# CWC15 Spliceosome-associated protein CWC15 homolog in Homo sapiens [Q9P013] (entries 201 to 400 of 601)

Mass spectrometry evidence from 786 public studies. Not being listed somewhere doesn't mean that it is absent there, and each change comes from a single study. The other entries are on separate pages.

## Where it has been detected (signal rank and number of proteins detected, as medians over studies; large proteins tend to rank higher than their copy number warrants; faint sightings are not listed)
* luminal progenitor cells [#2300 of 5800 (1 study)]
* osteosarcoma cells [#2600 of 7100 (1 study)]
* NB1 cells [#2800 of 8300 (2 studies, 2700 to 2800)]
* Huh7 cells (Homo sapiens with MERS coronavirus) [#2500 of 6900 (1 study)]
* proximal tubular epithelial cells [#2400 of 6400 (1 study)]
* SW480 and SW620 cells [#1800 of 3700 (1 study)]
* iPSC-derived neuronal cells [#2700 of 7600 (1 study)]
* Panc 10.05 cells [#2300 of 5500 (1 study)]
* coronary artery endothelial cells [#2100 of 4700 (3 studies, 1600 to 2900)]
* A2780 cells [#2400 of 6100 (4 studies, 1300 to 3200)]
* MM.1S cells [#2400 of 5900 (7 studies, 930 to 3100)]
* HUVEC-CS cells [#2400 of 5900 (1 study)]
* Hs 578T cells [#2300 of 5600 (2 studies, 2300 to 2400)]
* pancreatic cancer cells [#2200 of 5100 (2 studies, 1700 to 2800)]
* A375 cells [#2400 of 6000 (12 studies, middle half 1900 to 2900)]
* valve interstitial cells [#2700 of 7600 (1 study)]
* SK-MEL-2 cells [#2500 of 6600 (1 study)]
* RD cells [#2700 of 7700 (2 studies, 2200 to 3200)]
* renal proximal tubular epithelial cells [#2700 of 7500 (1 study)]
* SUP-T1 cells [#1600 of 2700 (2 studies, 1500 to 1700)]
* LPS141 cells [#2500 of 6600 (1 study)]
* MFM223 and MDA-MB-231 cells [#2600 of 6900 (1 study)]
* colorectal cancer organoids [#2500 of 6200 (3 studies, 950 to 3500)]
* CD34+ bone marrow cells [#2000 of 4100 (1 study)]
* MCF-7 cells [#2500 of 6600 (17 studies, middle half 1900 to 3700)]
* MAST109 cells [#2900 of 8700 (1 study)]
* dermal fibroblasts [#2400 of 5800 (3 studies, 1900 to 3500)]
* SW1463 cells [#2900 of 8600 (1 study)]
* SK-N-BE(2) cells (Homo sapiens with Human alphaherpesvirus 3) [#2400 of 5600 (1 study)]
* SKM-1 cells [#2500 of 6000 (1 study)]
* EOL-1 cells [#2400 of 5900 (1 study)]
* iPSC-derived neural cells [#2900 of 8300 (1 study)]
* fibroblasts (Homo sapiens with human cytomegalovirus) [#2600 of 6600 (1 study)]
* LS174T cells [#2500 of 6000 (1 study)]
* CD3+ T cells [#1800 of 3100 (1 study)]
* HepG2 cells [#2700 of 7000 (16 studies, middle half 2100 to 3100)]
* PLB-985 cells [#2500 of 5900 (1 study)]
* HUVEC [#2800 of 7500 (4 studies, 2300 to 4400)]
* HEK293T cells (Homo sapiens with Severe acute respiratory syndrome coronavirus 2) [#2300 of 5200 (1 study)]
* PEO1 cells [#2600 of 6300 (1 study)]
* midbrain organoids [#2600 of 6300 (1 study)]
* KYSE-270 cells [#3000 of 8300 (1 study)]
* pheochromocytoma cells [#2000 of 3600 (1 study)]
* HaCaT cells [#3000 of 8400 (3 studies, 2800 to 3700)]
* SET-2 cells [#2500 of 5900 (1 study)]
* cortical organoids [#2300 of 4900 (3 studies, 2100 to 3800)]
* OCI-AML5 cells [#2500 of 5900 (1 study)]
* SW1990 cells [#2800 of 7000 (1 study)]
* colon organoids [#2900 of 7500 (1 study)]
* Mono-Mac-6 cells [#2600 of 6000 (1 study)]
* AML cells [#2500 of 5800 (4 studies, 940 to 3400)]
* naive T cells [#2400 of 5400 (1 study)]
* cerebral organoids [#2600 of 6100 (7 studies, 1300 to 4400)]
* LM2 cells [#2800 of 7400 (1 study)]
* OVCAR-3 cells [#3100 of 8700 (2 studies, 2800 to 3400)]
* TT cells [#3000 of 8100 (1 study)]
* iPSC-derived retinal pigment epithelium [#2900 of 7600 (1 study)]
* transplanted colon organoids [#2300 of 4700 (1 study)]
* 451Lu cells [#2100 of 4000 (1 study)]
* HPB-ALL cells [#1900 of 3200 (1 study)]
* MOLM-13 cells [#2900 of 7600 (2 studies, 2900 to 3000)]
* 22Rv1 cells [#2400 of 5100 (7 studies, 1200 to 3600)]
* pancreatic duct-like organoids [#2400 of 5200 (2 studies, 2200 to 2600)]
* ME-1 cells [#2600 of 5800 (1 study)]
* HD-MB03 cells [#2200 of 4300 (2 studies, 2000 to 2400)]
* LUHMES cells [#2300 of 4700 (2 studies, 1400 to 3300)]
* granulosa cells [#2200 of 4200 (2 studies, 1900 to 2500)]
* Calu-3 cells (Homo sapiens with Severe acute respiratory syndrome coronavirus 2) [#2900 of 7400 (3 studies, 2600 to 3100)]
* Expi293F cells [#2000 of 3400 (1 study)]
* KCNR cells [#3200 of 8700 (1 study)]
* Mast97 cells [#3200 of 8700 (1 study)]
* SK-HEP-1 cells [#2100 of 3600 (1 study)]
* peripheral blood mononuclear cells [#2700 of 6300 (3 studies, 2300 to 3200)]
* cartilage chondrocytes [#1900 of 3100 (1 study)]
* DLD-1 cells [#2600 of 5600 (6 studies, 1300 to 3700)]
* PL-21 cells [#2600 of 5700 (1 study)]
* MIA PaCa-2 cells [#2700 of 6100 (7 studies, 1800 to 3200)]
* memory T cells [#2600 of 5500 (1 study)]
* testis [#2600 of 5700 (1 study)]
* SK-N-SH cells (Homo sapiens with West Nile virus) [#2000 of 3200 (1 study)]
* aortic smooth muscle cells [#2500 of 5300 (1 study)]
* CD4+ CAR-T cells [#2500 of 5100 (1 study)]
* oral squamous cell carcinoma [#2400 of 4600 (1 study)]
* BT-474 cells [#2700 of 6100 (3 studies, 2200 to 3200)]
* Caco-2 cells (Homo sapiens with Severe acute respiratory syndrome coronavirus 2) [#2500 of 5100 (4 studies, 2200 to 2800)]
* bone marrow mesenchymal stem cells [#2900 of 7100 (1 study)]
* KG-1 cells [#2700 of 6000 (1 study)]
* H1299 cells [#3000 of 7500 (2 studies, 2300 to 3800)]
* iPSC-derived endothelial cells [#2900 of 6700 (1 study)]
* SCC13 cells [#2300 of 4400 (1 study)]
* tonsil [#2500 of 5000 (1 study)]
* LOUCY cells [#2100 of 3600 (1 study)]
* HFFF2 cells (Homo sapiens with Human betaherpesvirus 5) [#2900 of 6800 (1 study)]
* conventional CD4+ T cells [#1900 of 3000 (1 study)]
* A549 cells (Homo sapiens with Human adenovirus C serotype 5) [#2600 of 5600 (1 study)]
* VCaP cells [#2800 of 6300 (2 studies, 2400 to 3200)]
* hTERT RPE-1 cells [#3100 of 7800 (2 studies, 2600 to 3600)]
* HK-2 cells (Homo sapiens with Severe acute respiratory syndrome coronavirus 2) [#2300 of 4300 (1 study)]
* medulloblastoma [#3100 of 7700 (2 studies, 2500 to 3700)]
* MRC-5 cells (Homo sapiens with Simian adenovirus Y25 with Severe acute respiratory syndrome coronavirus 2) [#2700 of 5900 (1 study)]
* vertebra [#2700 of 5700 (1 study)]
* K029A cells [#2800 of 6300 (1 study)]
* diffuse intrinsic pontine glioma cells [#2300 of 4100 (1 study)]
* induced neurons [#3100 of 7600 (3 studies, 1900 to 3200)]
* differentiated neural progenitor cells [#2700 of 5900 (1 study)]
* SK-N-SH cells (Homo sapiens with Japanese encephalitis virus) [#2000 of 3200 (1 study)]
* frontal lobe [#1900 of 3000 (1 study)]
* PC-3 cells [#3000 of 7200 (6 studies, 1700 to 4900)]
* ECRF24 cells [#2100 of 3300 (1 study)]
* SIG-M5 cells [#2800 of 5800 (1 study)]
* pancreatic islets [#3000 of 6900 (1 study)]
* bladder cancer cell lines [#2500 of 4900 (1 study)]
* MM6 cells [#2800 of 5900 (1 study)]
* P12-ICHIKAWA cells [#2100 of 3300 (1 study)]
* MRC-5 cells [#2800 of 5900 (1 study)]
* LM3 cells [#2600 of 5300 (1 study)]
* A549 cells [#2900 of 6300 (21 studies, middle half 2300 to 3200)]
* breast tumor [#3000 of 6700 (1 study)]
* OE19 cells [#2100 of 3200 (1 study)]
* HaCaT cells (Homo sapiens with Human alphaherpesvirus 1) [#2800 of 5800 (1 study)]
* MEL202 R625G-DEG cells [#3300 of 7900 (1 study)]
* HT-1080 cells [#2600 of 5000 (5 studies, 1800 to 4400)]
* HSB-2 cells [#2100 of 3300 (1 study)]
* metastatic pancreatic ductal adenocarcinoma tumor [#3100 of 7000 (1 study)]
* A549 cells (Homo sapiens with Severe acute respiratory syndrome coronavirus 2) [#2500 of 4500 (3 studies, 2000 to 2600)]
* RH36 cells [#2400 of 4300 (1 study)]
* A549 cells (Homo sapiens with Influenza A virus) [#3100 of 7100 (4 studies, 2600 to 3700)]
* iPSC-derived neurons [#3200 of 7500 (2 studies, 1900 to 4500)]
* SKOV3-IP1 cells [#2900 of 6300 (1 study)]
* pleura [#2800 of 5500 (1 study)]
* NALM-6 cells [#3300 of 8100 (1 study)]
* pelvis bone marrow [#2800 of 5500 (1 study)]
* patient-derived glioblastoma cells [#2400 of 4100 (1 study)]
* OCI-Ly1 cells [#3300 of 7900 (1 study)]
* AC16 cells [#3000 of 6500 (2 studies, 2300 to 3700)]
* A-498 cells [#3200 of 7400 (1 study)]
* NT2-D1 cells [#2600 of 4800 (1 study)]
* Capan-2 cells [#2300 of 3700 (2 studies, 1600 to 2900)]
* colorectal adenoma [#2700 of 5200 (2 studies, 2600 to 2900)]
* HCT116 cells [#3000 of 6300 (21 studies, middle half 2100 to 3200)]
* ovarian clear cell carcinoma cells [#3000 of 6100 (1 study)]
* HSMM-C3 cells [#2400 of 4100 (1 study)]
* A549 cells (Homo sapiens with Simian adenovirus Y25 with Severe acute respiratory syndrome coronavirus 2) [#3000 of 6400 (1 study)]
* THP-1 macrophages [#2700 of 5200 (4 studies, 2400 to 3900)]
* monocyte-derived macrophages [#2900 of 5700 (5 studies, 2300 to 4000)]
* RPTEC/TERT1 cells [#2400 of 4000 (1 study)]
* RS4;11 cells [#2900 of 5800 (1 study)]
* ARPE-19 cells [#3100 of 6600 (2 studies, 2600 to 3600)]
* LGG275 astrocytoma cells [#2800 of 5300 (1 study)]
* synovial fibroblasts [#2400 of 4100 (2 studies, 900 to 3900)]
* nasal epithelium ALI culture [#2500 of 4300 (1 study)]
* MCF7 and T47D cells [#3300 of 7400 (1 study)]
* RERF-LC-KJ cells [#2200 of 3300 (1 study)]
* KBM-7 cells [#3300 of 7500 (1 study)]
* kidney tubular epithelial cells [#3700 of 9200 (1 study)]
* liver spheroids [#2900 of 5900 (1 study)]
* bone marrow plasma cells [#2500 of 4400 (2 studies, 1700 to 3400)]
* AsPC-1 cells [#2800 of 5300 (2 studies, 2500 to 3100)]
* HBEC3-KT cells [#2600 of 4600 (1 study)]
* peripheral blood leukocytes [#2500 of 4100 (1 study)]
* A549-ACE2 cells (Homo sapiens with Severe acute respiratory syndrome coronavirus 2) [#2900 of 5700 (2 studies, 2700 to 3100)]
* induced regulatory T cells [#2300 of 3500 (1 study)]
* AML blasts [#2900 of 5800 (2 studies, 2200 to 3600)]
* enteroids [#3100 of 6300 (1 study)]
* iPS cells [#2400 of 3800 (4 studies, 1000 to 2800)]
* skin [#2700 of 4700 (3 studies, 1800 to 3600)]
* SCC61 cells [#2200 of 3300 (1 study)]
* COR-L24 cells [#3600 of 8500 (1 study)]
* head and neck squamous cell carcinoma tumor [#3700 of 9200 (1 study)]
* BT-549 cells [#3000 of 5900 (4 studies, 1900 to 4200)]
* jejunal enterocytes [#3100 of 6200 (1 study)]
* RPE1 cells [#2800 of 5100 (2 studies)]
* SCaBER cells [#2900 of 5400 (1 study)]
* breast [#3000 of 5900 (1 study)]
* exocrine pancreas [#3000 of 5800 (2 studies, 2700 to 3300)]
* low-grade serous ovarian carcinoma cell lines [#2900 of 5500 (1 study)]
* nasal epithelium ALI culture (Homo sapiens with Severe acute respiratory syndrome coronavirus 2) [#2600 of 4300 (1 study)]
* N/TERT-1 keratinocytes [#3300 of 6900 (1 study)]
* cholangiocytes [#3400 of 7500 (1 study)]
* iPSC-derived cardiomyocyte differentiation culture [#2600 of 4400 (1 study)]
* brain microvascular endothelial cells [#2800 of 4900 (5 studies, 2200 to 3200)]
* SNU-423 cells [#3200 of 6600 (1 study)]
* cancer cell lines [#3300 of 6900 (2 studies, 3100 to 3600)]
* HL-60 cells [#3000 of 5700 (3 studies, 780 to 3100)]
* skin-derived mast cells [#2600 of 4100 (1 study)]
* THP-1 cells (Homo sapiens with Semliki Forest virus) [#2800 of 4900 (1 study)]
* GP2d cells [#3100 of 6200 (1 study)]
* NCI-H1568 cells [#3400 of 7200 (1 study)]
* KARPAS-45 cells [#2300 of 3400 (1 study)]
* OVSAHO cells [#2800 of 5000 (1 study)]
* SK-N-SH cells (Homo sapiens with Severe acute respiratory syndrome coronavirus 2) [#2700 of 4600 (1 study)]
* A549-ACE2 cells [#3000 of 5700 (3 studies, 2700 to 3400)]
* SU.86.86 cells [#3600 of 7900 (1 study)]
* HPAC cells [#3200 of 6100 (1 study)]
* KM12 cells [#3300 of 6700 (1 study)]
* Hep3B2.1-7 cells [#3300 of 6600 (1 study)]
* A549 cells (Homo sapiens with Influenza B virus) [#3000 of 5300 (1 study)]
* endothelial cells [#2700 of 4300 (1 study)]
* iPSC-derived midbrain dopaminergic neurons [#3300 of 6800 (2 studies, 2700 to 4000)]
* H441 cells [#3500 of 7600 (3 studies, 1800 to 3600)]